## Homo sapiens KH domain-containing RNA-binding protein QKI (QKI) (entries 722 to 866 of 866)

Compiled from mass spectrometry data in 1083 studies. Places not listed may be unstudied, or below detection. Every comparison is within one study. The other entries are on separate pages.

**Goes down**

- PR8 virus with NS1 F103/M106 infection vs mock [human A549 cells]: 1.8-fold (n=6)
- dexamethasone (1 µM, 48 h) vs untreated [human A549 lung adenocarcinoma cells]: 1.8-fold (n=4)
- osteogenic induction for 14 days vs growth medium (day 0), mock control cells [human ASC/TERT1 adipose-derived mesenchymal stem cells carrying an empty vector]: 1.8-fold (n=3)
- chronic granulomatous disease vs healthy [purified blood neutrophil granulocytes from humans]: 1.5-fold (n=5)
- adipogenic differentiation (14 days) vs undifferentiated [human bone marrow-derived mesenchymal stromal cells expanded in culture]: 2.4-fold (n=5)
- prototypic OROV BeAn infection vs mock [brain organoids derived from human induced pluripotent stem cells]: 2.6-fold (n=3)
- CD44 siRNA knockdown vs control [human BT-20 breast cancer cells]: 1.7-fold (n=3)
- doxycycline-induced EWSR1-ERG knockdown vs untreated [human CHLA-25 Ewing sarcoma cells with doxycycline-inducible EWSR1-ERG shRNA]: 1.9-fold (n=3)
- neurons vs neural progenitor cells [cortical neurons differentiated from human induced pluripotent stem cells vs neural progenitor cells differentiated from human induced pluripotent stem cells]: 12-fold (n=6)
- cortical organoids (BrainPhys medium) vs undifferentiated iPSCs [10-week cortical organoids differentiated from human induced pluripotent stem cells vs human induced pluripotent stem cells (UCLiOO017-A-1 line)]: 2.7-fold (n=3)
- covalent PIN1 inhibitor CL41 vs DMSO [cultured human cells]: 1.4-fold (n=2)
- conversion into adipocyte-like cells vs non-converted fibroblasts [normal human dermal fibroblasts cultured in vitro]: 2.2-fold (n=6)
- 14 days of differentiation (PBS) vs undifferentiated [human neural stem cells differentiated in culture for 14 days vs human neural stem cells in culture]: 1.6-fold (n=3)
- Barrett's esophagus vs normal esophagus [esophageal biopsies from humans]: 3.2-fold (n=5)
- BRG1 knockout after 8 months vs early time point [human HCT116 colorectal cancer cells]: 1.5-fold (n=2)
- indisulam (24 h) vs DMSO [human HCT116 cells]: 1.5-fold (n=6)
- day 12 of HC3X differentiation vs day 0 undifferentiated [human induced pluripotent stem cells undergoing hepatogenic differentiation]: 2.7-fold (n=4)
- day 20 of HC3X differentiation vs day 0 undifferentiated [human induced pluripotent stem cells undergoing hepatogenic differentiation]: 3.4-fold (n=4)
- HCMV infection (72 h) vs mock, in wild-type cells [human HFF-1 foreskin fibroblasts]: 1.5-fold (n=4)
- HCMV infection (48 h) vs mock, in ZAP knockout cells [human HFF-1 foreskin fibroblasts]: 1.6-fold (n=4)
- HCMV infection (72 h) vs mock, in ZAP knockout cells [human HFF-1 foreskin fibroblasts]: 1.6-fold (n=4)
- MVA infection with cytosine arabinoside (18 h) vs mock-infected [human HFFF-TERT telomerase-immortalised foreskin fibroblasts]: 1.3-fold (n=2)
- Torin2 (24 h) vs DMSO [human HMC3 microglial cells]: 1.8-fold (n=3)
- CD44 siRNA knockdown vs control [human Hs578T breast cancer cells]: 1.7-fold (n=3)
- miR-940 overexpression vs control pre-miR transfection [human HT-1080 fibrosarcoma cells]: 2.7-fold (n=4)
- ionizing radiation-induced senescence vs proliferating cells [human hTERT RPE-1 retinal pigment epithelial cells]: 2-fold (n=4)
- PHLDA1 silencing vs control shRNA [human IMR-32 neuroblastoma cells stably transduced with shRNA lentivirus]: 2.5-fold (n=5)
- hydrogen peroxide (2 h, lysed 24 h later) vs untreated [proliferative early-passage human IMR90 lung fibroblasts]: 1.5-fold (n=3)
- Ngn2-induced neurons (18 days) vs hiPSCs [human hiPSC-derived Ngn2-induced neurons vs human hiPSCs]: 2.2-fold (n=2)
- day 8 vs day 0 of neuronal differentiation [H9 human embryonic stem cells differentiating into induced neurons by NGN2 induction]: 1.6-fold (n=2)
- day 10 vs day 0 of neuronal differentiation [H9 human embryonic stem cells differentiating into induced neurons by NGN2 induction]: 1.8-fold (n=2)
- day 12 vs day 0 of neuronal differentiation [H9 human embryonic stem cells differentiating into induced neurons by NGN2 induction]: 1.4-fold (n=2)
- day 7 of neuronal induction vs undifferentiated iPSCs [human iPSC-derived cells carrying doxycycline-inducible NGN2, cultured feeder-free]: 32-fold (n=3)
- day 14 of neuronal induction vs undifferentiated iPSCs [human iPSC-derived cells carrying doxycycline-inducible NGN2, cultured feeder-free]: 2-fold (n=3)
- day 17 of differentiation vs day 0 [human induced pluripotent stem cells differentiated into keratinocytes in culture]: 1.6-fold (n=5)
- day 3 of neuronal differentiation vs undifferentiated iPSCs [human KOLF2.1J iPSCs differentiated into neurons in culture]: 1.5-fold (n=5)
- day 7 of neuronal differentiation vs undifferentiated iPSCs [human KOLF2.1J iPSCs differentiated into neurons in culture]: 11-fold (n=5)
- day 10 of neuronal differentiation vs undifferentiated iPSCs [human KOLF2.1J iPSCs differentiated into neurons in culture]: 17-fold (n=5)
- day 14 of neuronal differentiation vs undifferentiated iPSCs [human KOLF2.1J iPSCs differentiated into neurons in culture]: 18-fold (n=5); this study has 2 more such comparisons
- day 5 vs day 0 of doxycycline-induced NGN3 differentiation [human NGN3-inducible iPSC-derived neurons (NGN3m line) differentiated in culture]: 3.8-fold (n=3)
- day 5 vs day 3 of doxycycline-induced NGN3 differentiation [human NGN3-inducible iPSC-derived neurons (NGN3m line) differentiated in culture]: 3.5-fold (n=3)
- day 4 of differentiation vs day 0 iPSCs [human Ff-I01 iPSCs differentiated into hepatocyte-like cells in 2D culture]: 1.4-fold (n=2)
- day 21 of differentiation vs day 0 iPSCs [human Ff-I01 iPSCs differentiated into hepatocyte-like cells in 2D culture]: 2.2-fold (n=3)
- heat shock (0 h recovery) vs mock shock [NP-40-soluble proteins of human K562 cells]: 1.4-fold (n=3)
- MALAT1 knockdown vs negative control [human LM3 hepatocellular carcinoma cells]: 2.5-fold (n=3)
- LNCaP prostate cancer cells vs benign RWPE-1 cells, both in MEM [human LNCaP prostate cancer cells vs human RWPE-1 benign prostate epithelial cells]: 2-fold (n=3)
- day 15 of differentiation vs day 0, wild type [human LUHMES cells differentiated towards neurons in culture]: 15-fold (n=3)
- STARD7 shRNA knockdown vs control shRNA [human MCF7 breast cancer cells]: 2.2-fold (n=3)
- CD44 siRNA knockdown vs control [human MDA-MB-231 breast cancer cells]: 1.7-fold (n=3)
- palbociclib (7 days) vs DMSO, in serum-containing medium [human MDA-MB-231 breast cancer cells]: 1.4-fold (n=2)
- palbociclib (7 days) vs DMSO, serum-free medium for the last 24 h [human MDA-MB-231 breast cancer cells]: 1.4-fold (n=3)
- actinomycin D (18 h) vs untreated [human MDA-MB-231 breast cancer cells]: 2.3-fold (n=5)
- MDA-MB-231 triple-negative breast cancer cells vs non-tumorigenic MCF-10A cells [human MDA-MB-231 breast cancer cells vs human MCF-10A breast epithelial cells]: 2-fold (n=9)
- CD44 siRNA knockdown vs control [human MDA-MB-468 breast cancer cells]: 1.7-fold (n=3)
- M1 polarization (LPS + IFN-gamma) vs M2 polarization (IL-4 + IL-13) [in vitro polarized macrophages derived from blood monocytes of healthy donors]: 1.7-fold (n=3)
- DNMT3L knockout vs wild type [chromatin-enriched fraction of human H9 naive pluripotent stem cells]: 1.9-fold (n=3)
- wheldone (1 µM, 24 h) vs DMSO [human OV231 ovarian cancer cells]: 1.5-fold (n=3)
- day 59 duct-like organoids vs day 13 pancreatic progenitors [pancreatic cells differentiated in vitro from human embryonic stem cell line HUES8]: 1.6-fold (n=3)
- 5 uM brequinar (24 h) vs DMSO [human PaTu-8988T pancreatic cancer cells]: 1.9-fold (n=3)
- 6 h recovery vs no recovery after 1.75 mM formaldehyde, wild type [DNA-cross-linked proteins purified (PxP) from human RPE1 cells]: 4.1-fold (n=3)
- 6 h recovery vs no recovery after 1.75 mM formaldehyde, CSB knockout [DNA-cross-linked proteins purified (PxP) from human RPE1 cells]: 3.5-fold (n=3)
- 10 µM TBBPA vs DMSO (8 days) [in vitro differentiated human SGBS adipocytes]: 2.3-fold (n=4)
- differentiated vs undifferentiated, wild type [human SH-SY5Y neuroblastoma cells]: 1.9-fold (n=3)
- retinoic acid in 10% FBS for 6 days vs undifferentiated [human SH-SY5Y neuroblastoma cells]: 1.7-fold (n=3)
- retinoic acid in 3% FBS for 6 days vs undifferentiated [human SH-SY5Y neuroblastoma cells]: 2.2-fold (n=3)
- retinoic acid then retinoic acid plus TPA in 3% FBS for 6 days vs undifferentiated [human SH-SY5Y neuroblastoma cells]: 1.6-fold (n=3)
- MZ1-resistant vs parental [human SUM159 breast cancer cells]: 1.8-fold (n=4)
- MVA infection (12 h) vs mock-infected (12 h) [PMA-differentiated human THP-1 macrophages]: 1.8-fold (n=2)
- MVA infection with cytosine arabinoside (12 h) vs mock-infected (12 h) [PMA-differentiated human THP-1 macrophages]: 1.8-fold (n=2)
- CPSF6 knockdown vs non-silencing control, both at 37 °C [human U-2 OS osteosarcoma cells]: 1.6-fold (n=4)
- CPSF6 knockdown vs non-silencing control, both at 39 °C [human U-2 OS osteosarcoma cells]: 1.6-fold (n=4)
- aging vs control [human WI-38 fibroblast cells]: 1.9-fold

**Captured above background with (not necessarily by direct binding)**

- AMANZI G RNA pull-down vs sense control RNA pull-down [RNA pull-downs from nuclear extract of human cultured cells]: quantified only in AMANZI G (n=3)
- APEX2-ILK induced vs not induced [streptavidin pull-downs of BN2-labeled proteins from human cells with doxycycline-inducible APEX2-ILK]: 3.3-fold (n=3)
- XIST RNA FISH+ labeling vs control [streptavidin pull-downs of biotinylated proteins from fixed human cultured cells]: 2.2-fold (n=3)
- pri-mir-142 pull-down vs no bait [RNA pull-downs from human cell extract]: 6-fold (n=2)
- RNA1.2 sense probe vs antisense probe [lncRNA RAP-MS pull-downs from human foreskin fibroblasts lytically infected with HCMV Toledo]: quantified only in RNA1.2 sense (n=2)
- RNA4.9 sense probe vs antisense probe [lncRNA RAP-MS pull-downs from human foreskin fibroblasts lytically infected with HCMV Toledo]: quantified only in RNA4.9 sense (n=2)
- SRBD1-HA pull-down vs parental cells without HA tag [anti-HA pull-downs from formaldehyde-crosslinked human HAP1 cells]: 3.2-fold (n=4)
- anti-IGF2BP3 pull-down vs control IgG, tunicamycin [anti-IGF2BP3 or control IgG immunoprecipitates from human HCT116 cells]: quantified only in IGF2BP3 tunicamycin (n=3)
- wild-type Sec61b pull-down vs control pull-down [Sec61b pull-downs from human HEK293 cells]: quantified only in Sec61b WT (n=2)
- wild-type Sec61b pull-down with ER stress-inducing drug vs control pull-down [Sec61b pull-downs from human HEK293 cells]: quantified only in Sec61b WT + drug (n=2)
- EYA4-APEX vs cytosolic APEX [APEX proximity-labelling streptavidin pull-downs from human HEK293 cells expressing mu-opioid receptor]: 5.9-fold (n=3)
- EHMT2-BirA*Flag pull-down vs BirA*Flag alone [streptavidin pull-downs from human HEK293 cells]: 7.7-fold (n=3)
- BirA*Flag-tLT330 pull-down vs BirA*Flag alone [streptavidin pull-downs from human HEK293 cells]: 4.2-fold (n=3)
- N-terminal BirA-PAX3-FOXO1 proximity labelling vs BirA alone [streptavidin pull-downs of biotinylated proteins from human HEK293T cells]: 5.1-fold (n=4)
- C-terminal BirA-PAX3-FOXO1 proximity labelling vs BirA alone [streptavidin pull-downs of biotinylated proteins from human HEK293T cells]: 3.4-fold (n=4)
- ubiquitin pull-down vs empty beads [Strep-Tactin pull-downs from human HEK293T cell lysate]: 2.8-fold (n=3)
- organic solvent extraction of cross-linked nucleic acid-protein complexes vs total cell lysate [human 293T cells]: 3.9-fold (n=3)
- Strep-Nsp8 (with Nsp7) pull-down vs mock-transfected control pull-down [Strep pull-downs from human HEK293T cells]: quantified only in Strep-Nsp8 with Nsp7 (n=3)
- BioID-Myc-EYA4 pull-down vs BioID-Myc alone [streptavidin pull-downs of biotinylated proteins from human HEK293T cells expressing BioID-Myc constructs]: 6.1-fold (n=4)
- TRMT112-BirA* pull-down vs BirA* alone [BioID streptavidin pull-downs from human HEK293T cells]: 2.9-fold (n=5)
- TRMT112-BirA* pull-down vs eGFP-BirA* [BioID streptavidin pull-downs from human HEK293T cells]: 4.6-fold (n=5)
- full-length HA-NS1 (PR8, S103/I106, G184) pull-down vs untransfected control [anti-HA pull-downs from human HEK293T cells]: quantified only in NS1 R/SI/G (n=4)
- HA-tagged IGF2BP2 pull-down vs empty-vector control pull-down, mock-infected [anti-HA pull-downs from human Huh7.5 hepatoma cells]: quantified only in IGF2BP2 mock (n=5)
- HA-tagged IGF2BP2 pull-down vs empty-vector control pull-down, Zika virus-infected [anti-HA pull-downs from human Huh7.5 hepatoma cells]: quantified only in IGF2BP2 ZIKV (n=5)
- BirA-TAZ pull-down vs BirA empty [streptavidin BioID pull-downs from human LX-2 hepatic stellate cells]: quantified only in BirA-TAZ (n=3)
- ERα-Flag BAR without doxycycline vs with doxycycline (ERα-Flag silenced) [anti-Flag BAR pull-downs from human MCF7-Tet-Off cells with inducible ERα-Flag]: 4.8-fold (n=3)
- ERα BAR vs no-primary-antibody control [BAR pull-downs from human MCF7 cells]: quantified only in ERα BAR (n=3)
- ERα pull-down vs IgG, both DMSO-treated [RIME pull-downs from human MCF-7 cells]: quantified only in ER DMSO (n=4)
- ERα pull-down vs IgG, both dTRIM24-treated [RIME pull-downs from human MCF-7 cells]: quantified only in ER dTRIM24 (n=4)
- anti-ER pull-down vs rabbit IgG, both DMSO-treated [RIME pull-downs from human MCF7 cells]: 2.9-fold (n=4)
- anti-ER pull-down vs rabbit IgG, both Nutlin-treated [RIME pull-downs from human MCF7 cells]: 2.3-fold (n=4)
- Flag-UBL3 pull-down vs Flag-UBL3 C113/114A mutant pull-down [anti-FLAG pull-downs from human MDA-MB-231 cells]: quantified only in Flag-UBL3 (n=3)
- TMEM9B-AS1 RNA pull-down vs negative control RNA pull-down [RNA pull-downs from differentiated primary human skeletal muscle myotubes]: quantified only in TMEM9B-AS1 RNA (n=3)
- 673A-MA probe pull-down vs DMSO no-probe control [streptavidin pull-downs from human cells with doxycycline-induced NRAS Q61R expression after 14 days of senescence induction]: quantified only in 673A-MA probe (n=4)
- anti-BOLL pull-down vs IgG control pull-down [immunoprecipitates from oocyte-like cells differentiated from human H9 embryonic stem cells with BMP4 and BOLL overexpression]: 3.1-fold (n=2)
- UV crosslinked vs non-crosslinked [RNA-binding protein eRIC pull-downs from cultured patient-derived human osteosarcoma cells]: 2.3-fold (n=8)
- 5' cap0 dsRNA vs 5' hydroxyl dsRNA [nucleic acid affinity pull-downs from lysates of human THP-1 cells]: quantified only in dsRNA-CAP0 (n=4)
- G3BP1-APEX vs NES-APEX pull-down, both with DMSO and arsenate stress [streptavidin pull-downs of APEX-biotinylated proteins from tetracycline-induced human U2OS cells under sodium arsenate stress]: quantified only in G3BP1-APEX DMSO (n=3)

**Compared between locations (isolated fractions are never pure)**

- primary adipocytes vs stromal vascular fraction [Homo sapiens]: 1.8-fold lower (n=7)
- nucleus vs cytosol, resting cells [Homo sapiens CD4+ T cells]: 1.7-fold higher (n=3)
- DCX-YFP high vs DCX-YFP negative cells, time point 1 [FACS-sorted cells from human cerebral organoids carrying a DCX-YFP reporter]: 5.9-fold lower (n=3)
- DCX-YFP positive vs negative cells, time point 2 [FACS-sorted cells from human cerebral organoids carrying a DCX-YFP reporter]: 5.5-fold lower (n=3)
- cortical plate vs ventricular zone [microdissected layers of human developing neocortex]: 6.6-fold lower (n=4, technical repeats)
- nucleus vs cytoplasm in mock-infected cells [Homo sapiens cultured cells]: 3.4-fold higher (n=4)
- cultured fibroblasts vs cultured keratinocytes [Homo sapiens]: 2.1-fold higher (n=5)
- embryonic stem cells vs foreskin fibroblasts [Homo sapiens]: 2.7-fold higher (n=3)
- epithelium overlying fibroblastic foci vs IPF alveoli [laser-capture microdissected formalin-fixed lung tissue from humans]: 1.6-fold lower (n=11)
- nuclear vs cytoplasmic fraction, mock-infected [Homo sapiens foreskin fibroblasts]: 10-fold higher (n=3)
- immortalized HCMEC/D3 cells vs primary HBMVEC [Homo sapiens]: 1.7-fold lower (n=3)
- nuclear fraction vs cytoplasmic fraction [Homo sapiens HEK293F cells]: 11-fold higher (n=4)
- HT-29 cells vs iPSCs [Homo sapiens]: 10-fold lower (n=3)
- KURAMOCHI vs OVSAHO cells [Homo sapiens]: 2.2-fold higher (n=6)
- KURAMOCHI vs NIHOVCAR3 cells [Homo sapiens]: 3.6-fold higher (n=6)
- KURAMOCHI vs CAOV3 cells [Homo sapiens]: 3.1-fold higher (n=6)
- liver sinusoidal endothelial cells vs hepatocytes [Homo sapiens]: 3.8-fold higher (n=3)
- low-density vs normal-density neutrophils, both from G-CSF-treated donors [Homo sapiens]: 13-fold lower (n=6)
- MCF-7 vs HEK293 cells [Homo sapiens]: 5.4-fold lower (n=3)
- monocytes vs CD8+ T cells [Homo sapiens]: 6-fold higher (n=4)
- nucleus vs whole cell input [human neural stem cells]: 1.8-fold higher (n=4)
- nucleus vs cytosol [human neural stem cells]: 1.8-fold higher (n=4)
- hSYN1::dTomato+ neurons vs SOX2::EGFP+ progenitors at day 40 [Homo sapiens]: 2.3-fold lower (n=3)
- hSYN1::dTomato+ neurons vs SOX2::EGFP+ progenitors at day 60 [Homo sapiens]: 2.4-fold lower (n=3)
- hSYN1::dTomato+ neurons vs SOX2::EGFP+ progenitors at day 90 [Homo sapiens]: 2.6-fold lower (n=3)
- hSYN1::dTomato+ neurons vs SOX2::EGFP+ progenitors at day 120 [Homo sapiens]: 2.5-fold lower (n=3)
- islets vs exocrine tissue, non-pregnant [Homo sapiens]: 1.5-fold lower (n=6)
- PC3 vs 22RV1 cells, both vehicle controls in full medium [Homo sapiens]: 2.5-fold higher (n=2)
- RKO cells vs iPSCs [Homo sapiens]: 28-fold lower (n=3)
- SCC-25 cells vs HSC-6 cells [Homo sapiens]: 1.5-fold higher (n=3)
- whole adipose tissue vs stromal vascular fraction [Homo sapiens]: 2.7-fold higher (n=7)
- white matter vs cortex in control brain [laser-microdissected formalin-fixed post-mortem human brain tissue]: 5.2-fold higher (n=3)

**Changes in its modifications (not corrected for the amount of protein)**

- S69 phosphorylation (Q96PU8): vvDD-IL2 vaccinia virus infection vs mock [human PANC-1 pancreatic carcinoma cells]: 1.3-fold higher (n=4)
- T243 phosphorylation (Q96PU8): 10% serum (10 min) vs untreated [human cardiac myocytes (HCM) in culture]: 17-fold higher (n=4)
- T245 phosphorylation (Q96PU8): 10% serum (10 min) vs untreated [human DLD-1 cells]: 6.5-fold higher (n=4)